== Autophagy-related protein 9A (ATG9A), Homo sapiens (entries 1 to 251 of 503) ==

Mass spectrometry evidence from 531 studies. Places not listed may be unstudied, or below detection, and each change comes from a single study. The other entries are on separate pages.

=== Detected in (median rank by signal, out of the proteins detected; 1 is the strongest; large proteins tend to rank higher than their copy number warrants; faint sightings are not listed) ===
- KGN cells [rank 730 of 3500 (1 study)]
- SKOV3-IP1 cells [rank 1100 of 6300 (1 study)]
- SaOS-2 cells [rank 1500 of 7000 (1 study)]
- blood platelets [rank 1200 of 4100 (1 study)]
- HFF-1 cells (Homo sapiens with Human betaherpesvirus 5) [rank 1300 of 5100 (1 study)]
- NB1 cells [rank 1700 of 8300 (2 studies, 1400 to 2100)]
- Ewing sarcoma cells [rank 1700 of 7300 (1 study)]
- SNU-423 cells [rank 1800 of 6600 (1 study)]
- LP-1 cells [rank 2000 of 8100 (1 study)]
- HaCaT cells (Homo sapiens with Human alphaherpesvirus 1) [rank 1800 of 6600 (1 study)]
- tumor pericytes [rank 1700 of 5600 (1 study)]
- OPM-2 cells [rank 2100 of 8100 (1 study)]
- HFFF2 cells (Homo sapiens with Human betaherpesvirus 5) [rank 2000 of 6800 (1 study)]
- Flp-In T-REx 293 cells [rank 2300 of 8300 (1 study)]
- HEK293 Flp-In cells [rank 2300 of 8400 (1 study)]
- HepG2 cells [rank 2100 of 6400 (18 studies, middle half 1800 to 2500)]
- skeletal muscle [rank 1700 of 4200 (3 studies, 1500 to 2900)]
- hCMEC/D3 cells [rank 2000 of 5500 (2 studies, 1700 to 2300)]
- thoracic aorta [rank 2200 of 6800 (1 study)]
- Huh7 cells (Homo sapiens with MERS coronavirus) [rank 2300 of 6900 (1 study)]
- LX-2 cells [rank 2400 of 7300 (2 studies, 2000 to 2800)]
- A549 cells (Homo sapiens with Simian adenovirus Y25 with Severe acute respiratory syndrome coronavirus 2) [rank 2300 of 6400 (1 study)]
- A375R cells [rank 2200 of 5600 (1 study)]
- OVCAR-8 cells [rank 2300 of 6000 (1 study)]
- SK-MEL-28 cells [rank 3000 of 11000 (1 study)]
- HFF-1 cells [rank 2500 of 7200 (2 studies, 1800 to 3200)]
- Caco-2 cells [rank 2300 of 6000 (4 studies, 2200 to 4400)]
- Hep3B2.1-7 cells [rank 2400 of 6600 (1 study)]
- induced hepatocytes [rank 2300 of 5900 (1 study)]
- COR-L24 cells [rank 2700 of 8500 (1 study)]
- ReN-derived astrocytes [rank 1400 of 2300 (1 study)]
- cultured adipocytes [rank 2300 of 6000 (1 study)]
- colorectal adenoma [rank 2400 of 6300 (2 studies, 2100 to 2800)]
- A-498 cells [rank 2600 of 7400 (1 study)]
- RD cells [rank 2700 of 7700 (2 studies, 2300 to 3100)]
- platelets [rank 1800 of 3500 (3 studies, 1700 to 2100)]
- OVCAR-3 cells [rank 2900 of 8700 (2 studies, 2800 to 2900)]
- cervical squamous cell carcinoma cells [rank 2500 of 6300 (1 study)]
- MEG-01 cells [rank 2700 of 7300 (2 studies, 2000 to 3300)]
- OV231 cells [rank 2700 of 7200 (1 study)]
- entorhinal cortex [rank 2200 of 4800 (1 study)]
- K029A cells [rank 2600 of 6600 (1 study)]
- A549 cells (Homo sapiens with Influenza A virus) [rank 3000 of 8800 (2 studies, 1900 to 4000)]
- cultured breast cell line [rank 2700 of 6900 (1 study)]
- Hs 578T cells [rank 2400 of 5800 (1 study)]
- THP-1 macrophages [rank 2400 of 5500 (2 studies, 1400 to 3300)]
- umbilical vein endothelial cells [rank 2600 of 6500 (1 study)]
- white matter [rank 2300 of 5200 (2 studies)]
- endothelial colony forming cells [rank 3000 of 8300 (1 study)]
- U251 cells [rank 2400 of 5400 (3 studies, 2200 to 2900)]
- MCF10A cells [rank 2800 of 7300 (4 studies, 670 to 3700)]
- MDA-MB-468 cells [rank 2700 of 6700 (3 studies, 2400 to 3200)]
- MD55A3 cells [rank 2900 of 7700 (1 study)]
- 1321N1 cells [rank 3500 of 11000 (1 study)]
- VL-17A cells [rank 2600 of 6100 (1 study)]
- PSN1 cells [rank 3200 of 8900 (1 study)]
- MOLM-13 cells [rank 2700 of 6600 (2 studies, 2400 to 3000)]
- iPSC-derived astrocytes [rank 2800 of 6800 (4 studies, 760 to 2900)]
- GSC456 glioblastoma stem cells [rank 2800 of 7000 (1 study)]
- prostate cancer organoids [rank 2900 of 7100 (1 study)]
- hepatocyte-like cells [rank 1900 of 3300 (1 study)]
- blood [rank 2000 of 3400 (1 study)]
- Huh7 cells (Homo sapiens with SARS coronavirus) [rank 2800 of 6500 (1 study)]
- hepatic stellate cells [rank 2700 of 6400 (1 study)]
- HaCaT cells [rank 3100 of 8400 (3 studies, 2100 to 4000)]
- placental villi [rank 2000 of 3200 (1 study)]
- LM2 cells [rank 3000 of 7400 (1 study)]
- LS180 cells [rank 3600 of 11000 (1 study)]
- intestinal epithelial cell monolayers [rank 2600 of 5500 (1 study)]
- glioma stem cells [rank 2900 of 7000 (3 studies, 2400 to 4600)]
- MelJuSo cells [rank 2900 of 6700 (1 study)]
- CA1 region of hippocampus [rank 2600 of 5300 (1 study)]
- sperm [rank 2400 of 4500 (4 studies, 1300 to 2800)]
- occipital cortex [rank 2200 of 3800 (1 study)]
- NALM-6 cells [rank 3200 of 8100 (1 study)]
- substantia nigra [rank 2500 of 5000 (2 studies, 2400 to 2700)]
- glioblastoma cells [rank 3000 of 7200 (3 studies, 2600 to 3100)]
- SNU-387 cells [rank 2800 of 6300 (2 studies, 2500 to 3200)]
- GAMG cells [rank 3000 of 7000 (2 studies, 2800 to 3200)]
- BT-20 cells [rank 3300 of 8100 (1 study)]
- valve interstitial cells [rank 3100 of 7600 (1 study)]
- colon cancer cells [rank 2800 of 6100 (1 study)]
- K562 cells [rank 3000 of 7000 (14 studies, middle half 2500 to 3900)]
- LS174T cells [rank 2800 of 6000 (1 study)]
- HepAD38 cells [rank 2400 of 4400 (1 study)]
- NCI-H2030 cells [rank 2700 of 5600 (2 studies, 2600 to 2900)]
- organotypic epidermis [rank 3000 of 6700 (1 study)]
- BT-549 cells [rank 3100 of 7000 (3 studies, 1500 to 4700)]
- AC16 cells [rank 3000 of 6500 (2 studies, 2500 to 3500)]
- SNU-C5 cells (Homo sapiens with Escherichia coli) [rank 3600 of 9100 (1 study)]
- patient-derived tumoroids [rank 3000 of 6600 (1 study)]
- HEK293T cells (Homo sapiens with Severe acute respiratory syndrome coronavirus 2) [rank 2700 of 5200 (1 study)]
- OV81.2 cells [rank 3200 of 7200 (1 study)]
- subcutaneous adipose tissue [rank 2400 of 3900 (1 study)]
- osteosarcoma cells [rank 3200 of 7100 (1 study)]
- PEO1 cells [rank 3000 of 6300 (1 study)]
- jejunal enteroids [rank 3100 of 6700 (1 study)]
- placenta barrier model [rank 3200 of 7000 (1 study)]
- A673 cells [rank 2900 of 5900 (2 studies, 2500 to 3400)]
- fibroblasts [rank 3200 of 7300 (3 studies, 3000 to 4300)]
- QBI-293 cells [rank 3200 of 7000 (1 study)]
- U2OS cells [rank 3200 of 7000 (10 studies, middle half 2600 to 3700)]
- temporal cortex [rank 2700 of 4800 (2 studies, 2500 to 2800)]
- iPSC-derived cortical neurons [rank 2600 of 4600 (1 study)]
- OECM-1 cells [rank 3100 of 6700 (1 study)]
- HT-29 cells [rank 3500 of 8300 (4 studies, 1500 to 4400)]
- SNU-C5 cells [rank 3500 of 8000 (1 study)]
- enteroids [rank 3100 of 6300 (1 study)]
- colon organoids [rank 3400 of 7500 (1 study)]
- prostate cancer cells [rank 3900 of 9600 (1 study)]
- HEK293 cells [rank 3300 of 7100 (28 studies, middle half 2400 to 3600)]
- hepatic progenitor cells [rank 2300 of 3400 (1 study)]
- MDA-MB-231 cells [rank 3200 of 6600 (11 studies, middle half 2800 to 4200)]
- cerebral cortex [rank 3100 of 6100 (2 studies, 2600 to 3500)]
- SW1463 cells [rank 3700 of 8600 (1 study)]
- astrocytes [rank 3000 of 5600 (1 study)]
- iPSC-derived endothelial cells [rank 3200 of 6700 (1 study)]
- pancreatic cancer cells [rank 3300 of 7000 (2 studies, 2600 to 4100)]
- NCI-H1568 cells [rank 3400 of 7200 (1 study)]
- D283 Med cells [rank 3900 of 9600 (1 study)]
- Flp-In 293 cells [rank 3500 of 7700 (1 study)]
- MNT-1 cells [rank 3000 of 5800 (2 studies, 2500 to 3600)]
- pancreatic neuroendocrine neoplasm [rank 3300 of 7000 (1 study)]
- HCT116 cells [rank 3400 of 7200 (13 studies, middle half 3200 to 4100)]
- A549 cells [rank 3400 of 7400 (15 studies, middle half 2700 to 4000)]
- HMC3 cells [rank 3600 of 8100 (2 studies, 2900 to 4300)]
- EBC-1 cells [rank 3400 of 7100 (1 study)]
- TIG-3 cells [rank 3300 of 6700 (1 study)]
- fibroblasts (Homo sapiens with Human betaherpesvirus 5) [rank 3300 of 6900 (1 study)]
- pancreatic islets [rank 3400 of 6900 (1 study)]
- SW480 and SW620 cells [rank 2400 of 3700 (1 study)]
- HEK293T cells [rank 3200 of 6400 (23 studies, middle half 2600 to 3600)]
- proximal tubular epithelial cells [rank 3200 of 6400 (1 study)]
- colorectal cancer organoids [rank 3200 of 6300 (2 studies, 2600 to 3900)]
- NCI-H292 cells [rank 3100 of 6000 (1 study)]
- monocyte-derived macrophages [rank 3200 of 6300 (2 studies, 2300 to 4100)]
- Caco-2 cells (Homo sapiens with Severe acute respiratory syndrome coronavirus 2) [rank 3200 of 6300 (2 studies, 2200 to 4300)]
- kidney tubules [rank 2900 of 5000 (1 study)]
- MIA PaCa-2 cells [rank 3300 of 6500 (6 studies, 2700 to 4400)]
- HCT-15 cells [rank 3200 of 5900 (2 studies, 3100 to 3200)]
- perirhinal cortex [rank 2900 of 4900 (1 study)]
- EGI-1 cells [rank 3100 of 5800 (1 study)]
- HSMM-C3 cells [rank 2700 of 4100 (1 study)]
- RH36 cells [rank 2700 of 4300 (1 study)]
- PANC-1 cells [rank 3500 of 7200 (4 studies, 2600 to 3800)]
- bronchial epithelial cells (Homo sapiens with Severe acute respiratory syndrome-related coronavirus) [rank 3000 of 5400 (1 study)]
- hTERT RPE-1 cells [rank 3700 of 7800 (2 studies, 3400 to 3900)]
- iPSC-derived neurons [rank 3700 of 8100 (3 studies, 3300 to 4300)]
- hippocampus [rank 2900 of 4700 (2 studies, 2800 to 2900)]
- trophectoderm-like cells [rank 3900 of 8600 (1 study)]
- 1BR3-hTERT cells [rank 3600 of 7400 (1 study)]
- HUVEC [rank 3800 of 8500 (3 studies, 3400 to 5300)]
- bronchial epithelial cells [rank 3100 of 5500 (1 study)]
- diffuse intrinsic pontine glioma cells [rank 2600 of 3800 (1 study)]
- PC-3 cells [rank 3500 of 6900 (7 studies, 740 to 4400)]
- bronchial epithelial cells (Homo sapiens with Severe acute respiratory syndrome coronavirus 2) [rank 3100 of 5400 (1 study)]
- HFFF2 cells [rank 3400 of 6700 (1 study)]
- ovarian clear cell carcinoma cells [rank 3300 of 6100 (1 study)]
- Calu-3 cells (Homo sapiens with Severe acute respiratory syndrome coronavirus 2) [rank 3600 of 7400 (4 studies, 2700 to 4500)]
- astrocytes (Homo sapiens with Severe acute respiratory syndrome coronavirus 2) [rank 3200 of 5600 (1 study)]
- colon goblet cells [rank 3500 of 6800 (1 study)]
- bone marrow mesenchymal stromal cells [rank 3200 of 5800 (1 study)]
- IMR-90 cells [rank 3700 of 7500 (1 study)]
- LS1034 cells [rank 3800 of 7900 (1 study)]
- A2780 cells [rank 3700 of 7600 (2 studies)]
- astrocytes (Homo sapiens with Human immunodeficiency virus 1 with Severe acute respiratory syndrome coronavirus 2) [rank 3200 of 5600 (1 study)]
- T-REx-293 cells [rank 3600 of 7100 (2 studies, 3300 to 3900)]
- MCF-7 cells [rank 3700 of 7300 (12 studies, middle half 3500 to 3900)]
- SEM cells [rank 3900 of 8100 (1 study)]
- MV4-11 cells [rank 3900 of 8400 (2 studies, 3100 to 4700)]
- DAOY cells [rank 3300 of 5900 (2 studies, 3100 to 3600)]
- osteoblasts [rank 3600 of 7100 (1 study)]
- iPSC-derived astrocytes (Homo sapiens with JC polyomavirus) [rank 3800 of 7600 (1 study)]
- occipital artery [rank 2800 of 4200 (1 study)]
- VCaP cells [rank 3600 of 7100 (1 study)]
- iPSC-derived dopaminergic neurons [rank 4100 of 8800 (1 study)]
- WaGa cells (Homo sapiens with Merkel cell polyomavirus) [rank 2800 of 4200 (1 study)]
- HT-1080 cells [rank 4000 of 8500 (2 studies, 3700 to 4300)]
- THP-1 cells [rank 3400 of 6100 (7 studies, 2000 to 4300)]
- TT cells [rank 3900 of 8100 (1 study)]
- induced neurons [rank 4100 of 8700 (2 studies, 3500 to 4600)]
- H1299 cells [rank 3800 of 7500 (2 studies, 3400 to 4200)]
- BE(2)-C cells [rank 3800 of 7400 (1 study)]
- jejunal enterocytes [rank 3400 of 6200 (1 study)]
- OCI-Ly1 cells [rank 3900 of 7900 (1 study)]
- kidney tubular epithelial cells [rank 4200 of 9200 (1 study)]
- temporal artery [rank 2900 of 4200 (1 study)]
- bone marrow mesenchymal stem cells [rank 3700 of 7100 (1 study)]
- 22Rv1 cells [rank 3300 of 5500 (2 studies, 3200 to 3400)]
- MFM223 and MDA-MB-231 cells [rank 3700 of 6900 (1 study)]
- BLM cells [rank 3900 of 7700 (1 study)]
- ARPE-19 cells [rank 4100 of 8300 (1 study)]
- CD4+ T cells [rank 3900 of 7700 (2 studies, 3800 to 4100)]
- SK-N-BE(2)-C cells [rank 3100 of 4700 (1 study)]
- bladder cancer cell lines [rank 3100 of 4900 (1 study)]
- foreskin fibroblasts [rank 3400 of 5800 (2 studies, 1700 to 5200)]
- SK-N-BE(2) cells [rank 3900 of 7600 (1 study)]
- ovarian tumor [rank 4100 of 8100 (2 studies, 3500 to 4700)]
- bile duct [rank 3100 of 4600 (1 study)]
- KM12 cells [rank 3700 of 6700 (1 study)]
- MEL202 R625G-DEG cells [rank 4100 of 7900 (1 study)]
- iPSC-derived neuronal cells [rank 4000 of 7600 (1 study)]
- A375 cells [rank 3600 of 6100 (11 studies, middle half 3200 to 4100)]
- SUM159PT cells [rank 3400 of 5600 (5 studies, 2000 to 4700)]
- A549-ACE2 cells (Homo sapiens with Severe acute respiratory syndrome coronavirus 2) [rank 3600 of 6000 (2 studies, 3500 to 3600)]
- peripheral blood mononuclear cells [rank 3700 of 6500 (2 studies, 3600 to 3800)]
- NCI-H1975 cells [rank 4100 of 7900 (1 study)]
- neural stem cells [rank 4200 of 8400 (2 studies, 3700 to 4800)]
- brain [rank 3400 of 5500 (2 studies, 3200 to 3700)]
- HBEC3-KT cells [rank 3200 of 4600 (1 study)]
- cerebral organoids [rank 4000 of 7500 (3 studies, 3800 to 4700)]
- iPSC-derived cardioids [rank 3200 of 4600 (1 study)]
- giant cell tumor of bone cells [rank 3900 of 7000 (1 study)]
- cultured cancer cells [rank 4300 of 8300 (1 study)]
- pleura [rank 3500 of 5500 (1 study)]
- A549-ACE2 cells (Homo sapiens with Severe acute respiratory syndrome-related coronavirus) [rank 3500 of 5700 (1 study)]
- jejunal mucosa [rank 3800 of 6400 (1 study)]
- DKFZ-BT66 cells [rank 3500 of 5700 (1 study)]
- aortic smooth muscle cells [rank 3400 of 5300 (1 study)]
- heart left ventricle [rank 3900 of 6800 (2 studies, 3400 to 4300)]
- A549-ACE2 cells [rank 3600 of 6000 (2 studies, 3600 to 3700)]
- BJ-5ta cells [rank 3800 of 6400 (1 study)]
- SW480 cells [rank 3900 of 6700 (6 studies, 2000 to 4300)]
- HEL cells [rank 3500 of 5500 (1 study)]
- KBM-7 cells [rank 4100 of 7500 (1 study)]
- SK-MEL-147 cells [rank 4300 of 8000 (1 study)]
- LPS141 cells [rank 3900 of 6600 (1 study)]
- MRC-5 cells (Homo sapiens with Simian adenovirus Y25 with Severe acute respiratory syndrome coronavirus 2) [rank 3700 of 5900 (1 study)]
- HAP1 cells [rank 4100 of 7100 (9 studies, middle half 3700 to 4100)]
- U-87 MG cells [rank 4300 of 7900 (2 studies, 3800 to 4700)]
- HUVEC-CS cells [rank 3700 of 5900 (1 study)]
- transplanted colon organoids [rank 4000 of 6700 (1 study)]
- induced pluripotent stem cells [rank 4300 of 7800 (12 studies, middle half 3700 to 5100)]
- dermal fibroblasts [rank 3900 of 6400 (3 studies, 2600 to 4100)]
- intestinal organoid monolayers (Homo sapiens with microbial community) [rank 3800 of 6300 (1 study)]
- GP2d cells [rank 3800 of 6200 (1 study)]
- MRC-5 cells [rank 3700 of 5900 (1 study)]
- cortical organoids [rank 3600 of 5500 (2 studies, 3000 to 4200)]
- SW1990 cells [rank 4100 of 7000 (1 study)]
- embryonic stem cells [rank 4400 of 8100 (4 studies, 3800 to 5100)]
- SK-OV-3 cells [rank 3400 of 4900 (1 study)]
- articular chondrocytes [rank 4100 of 7200 (1 study)]
- Huh7 cells [rank 4200 of 7400 (9 studies, middle half 3300 to 4500)]
- left ventricle [rank 4000 of 6700 (2 studies, 3600 to 4400)]
- esophagus [rank 3800 of 5900 (2 studies, 3600 to 3900)]
- A549-hACE2 cells (Homo sapiens with Severe acute respiratory syndrome coronavirus 2) [rank 4000 of 6700 (1 study)]
- KM12SM cells [rank 4000 of 6700 (1 study)]
- myocardium [rank 3800 of 6000 (1 study)]
- iPSC-derived cardiomyocytes [rank 4000 of 6500 (1 study)]
- lung adenocarcinoma cells [rank 4200 of 7100 (2 studies, 3600 to 4800)]
- microglia [rank 4200 of 7200 (1 study)]